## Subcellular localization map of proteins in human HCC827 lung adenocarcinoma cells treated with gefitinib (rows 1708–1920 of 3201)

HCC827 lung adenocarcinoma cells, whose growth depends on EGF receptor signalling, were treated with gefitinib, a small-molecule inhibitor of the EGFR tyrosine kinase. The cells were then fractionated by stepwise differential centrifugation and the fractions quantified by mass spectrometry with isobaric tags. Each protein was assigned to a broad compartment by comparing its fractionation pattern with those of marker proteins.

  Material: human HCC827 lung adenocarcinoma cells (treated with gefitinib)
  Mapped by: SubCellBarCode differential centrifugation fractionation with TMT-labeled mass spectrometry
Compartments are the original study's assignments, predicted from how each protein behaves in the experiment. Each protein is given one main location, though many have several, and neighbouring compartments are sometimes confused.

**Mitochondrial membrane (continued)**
Symbol	Accession	Note
ADCK1	Q86TW2	
ADCK5	Q3MIX3	annotated in UniProt as membrane
AFG3L2	Q9Y4W6	
AGK	Q53H12	
AGPAT5	Q9NUQ2	
AIFM1	O95831	
AMACR	Q9UHK6	
APOO	Q9BUR5	
APOOL	Q6UXV4	
ARL10	Q8N8L6	
ARMC10	Q8N2F6	
ARMCX3	Q9UH62	
ATAD1	Q8NBU5	
ATAD3A	Q9NVI7	
ATAD3B	Q5T9A4	
BAK1	Q16611	
BBC3	Q9BXH1	
BCL2L1	Q07817	
BCL2L13	Q9BXK5	
BCS1L	Q9Y276	
BDH1	Q02338	
BNIP3	Q12983	
BNIP3L	O60238	
C3orf33	Q6P1S2	annotated in UniProt as membrane and secreted
CCDC127	Q96BQ5	
CCDC51	Q96ER9	
CCDC90B	Q9GZT6	
CCSAP	Q6IQ19	annotated in UniProt as cytoplasm and cytoskeleton
CEP120	Q8N960	annotated in UniProt as cytoplasm and cytoskeleton
CEP128	Q6ZU80	annotated in UniProt as cytoplasm and cytoskeleton
CEP152	O94986	annotated in UniProt as cytoplasm and cytoskeleton
CEP57	Q86XR8	annotated in UniProt as nucleus and cytoplasm
CEP63	Q96MT8	annotated in UniProt as cytoplasm and cytoskeleton
CHCHD3	Q9NX63	
CHCHD4	Q8N4Q1	
CHCHD6	Q9BRQ6	
CHDH	Q8NE62	
CISD1	Q9NZ45	
COA1	Q9GZY4	
COA3	Q9Y2R0	
COMTD1	Q86VU5	annotated in UniProt as membrane
COQ10B	Q9H8M1	
COX11	Q9Y6N1	
COX20	Q5RI15	
COX4I1	P13073	
COX5A	P20674	
COX5B	P10606	
COX6B1	P14854	
COX6C	P09669	
COX7A2	P14406	
COX7A2L	O14548	
COX7C	P15954	
CPT1A	P50416	
CYB5R1	Q9UHQ9	annotated in UniProt as membrane
CYC1	P08574	
DHODH	Q02127	
DNAJA3	Q96EY1	
DNAJC19	Q96DA6	
DNAJC30	Q96LL9	
ECSIT	Q9BQ95	
ETFDH	Q16134	
EXD2	Q9NVH0	
EXOG	Q9Y2C4	
FAM162A	Q96A26	
FAM210A	Q96ND0	
FAM210B	Q96KR6	
FBXL4	Q9UKA2	
FIS1	Q9Y3D6	
FOXRED1	Q96CU9	
FUNDC2	Q9BWH2	
GDAP1	Q8TB36	
GHITM	Q9H3K2	
GPAM	Q9HCL2	
GPD2	P43304	
HADHA	P40939	
HADHB	P55084	
HAX1	O00165	
HCCS	P53701	
HIGD2A	Q9BW72	
HSDL1	Q3SXM5	
IMMT	Q16891	
KIAA1191	Q96A73	annotated in UniProt as cytoplasm
LETM1	O95202	
LETMD1	Q6P1Q0	
MAVS	Q7Z434	
MCL1	Q07820	
MCU	Q8NE86	
MCUR1	Q96AQ8	
MFF	Q9GZY8	
MFN1	Q8IWA4	
MFN2	O95140	
MGARP	Q8TDB4	
MGST3	O14880	
MICU1	Q9BPX6	
MICU2	Q8IYU8	
MIEF1	L0R8F8	
MKKS	Q9NPJ1	annotated in UniProt as cytoplasm and cytoskeleton
MPC2	O95563	
MPV17L2	Q567V2	
MRS2	Q9HD23	
MT-ATP6	P00846	
MT-CO1	P00395	
MT-CO2	P00403	
MT-CYB	P00156	
MT-ND3	P03897	
MTCH1	Q9NZJ7	
MTCH2	Q9Y6C9	
MTFP1	Q9UDX5	
MTFR1	Q15390	
MTFR1L	Q9H019	
MTFR2	Q6P444	
MTPAP	Q9NVV4	
MTX1	Q13505	
MTX2	O75431	
MTX3	Q5HYI7	
MUL1	Q969V5	
MYO19	Q96H55	
NDUFA10	O95299	
NDUFA11	Q86Y39	
NDUFA12	Q9UI09	
NDUFA3	O95167	
NDUFA4	O00483	
NDUFA5	Q16718	
NDUFA6	P56556	
NDUFA8	P51970	
NDUFA9	Q16795	
NDUFAF1	Q9Y375	
NDUFAF2	Q8N183	
NDUFAF3	Q9BU61	
NDUFAF4	Q9P032	
NDUFAF6	Q330K2	
NDUFB10	O96000	
NDUFB11	Q9NX14	
NDUFB3	O43676	
NDUFB4	O95168	
NDUFB5	O43674	
NDUFB6	O95139	
NDUFB7	P17568	
NDUFB8	O95169	
NDUFB9	Q9Y6M9	
NDUFC2	O95298	
NDUFS1	P28331	
NDUFS2	O75306	
NDUFS3	O75489	
NDUFS4	O43181	
NDUFS5	O43920	
NDUFS6	O75380	
NDUFS7	O75251	
NDUFS8	O00217	
NDUFV1	P49821	
NDUFV2	P19404	
NLRX1	Q86UT6	
NME3	Q13232	
NNT	Q13423	
OCIAD1	Q9NX40	annotated in UniProt as endosome
ODF2	Q5BJF6	annotated in UniProt as cytoplasm and cytoskeleton
OMA1	Q96E52	
OPA1	O60313	
OXA1L	Q15070	
PDF	Q9HBH1	
PDK4	Q16654	
PGAM5	Q96HS1	
PGS1	Q32NB8	
PHB2	Q99623	
PISD	Q9UG56	
PLGRKT	Q9HBL7	annotated in UniProt as cell membrane
PRODH	O43272	
PTPMT1	Q8WUK0	
RANBP6	O60518	annotated in UniProt as cytoplasm and nucleus
RDH13	Q8NBN7	
RHOT1	Q8IXI2	
RHOT2	Q8IXI1	
RMDN3	Q96TC7	
RMND1	Q9NWS8	
ROMO1	P60602	
SAMM50	Q9Y512	
SCO1	O75880	
SCO2	O43819	
SDC3	O75056	annotated in UniProt as cell membrane
SDHA	P31040	
SDHB	P21912	
SDHC	Q99643	
SERAC1	Q96JX3	
SFXN1	Q9H9B4	
SFXN2	Q96NB2	
SFXN3	Q9BWM7	
SFXN4	Q6P4A7	
SFXN5	Q8TD22	
SIRT3	Q9NTG7	
SLC25A1	P53007	
SLC25A10	Q9UBX3	
SLC25A11	Q02978	
SLC25A12	O75746	
SLC25A13	Q9UJS0	
SLC25A15	Q9Y619	
SLC25A19	Q9HC21	
SLC25A20	O43772	
SLC25A21	Q9BQT8	
SLC25A22	Q9H936	
SLC25A24	Q6NUK1	
SLC25A25	Q6KCM7	
SLC25A29	Q8N8R3	
SLC25A3	Q00325	
SLC25A30	Q5SVS4	
SLC25A32	Q9H2D1	
SLC25A35	Q3KQZ1	
SLC25A36	Q96CQ1	
SLC25A4	P12235	
SLC25A40	Q8TBP6	
SLC25A42	Q86VD7	
SLC25A44	Q96H78	
SLC25A5	P05141	
SLC25A6	P12236	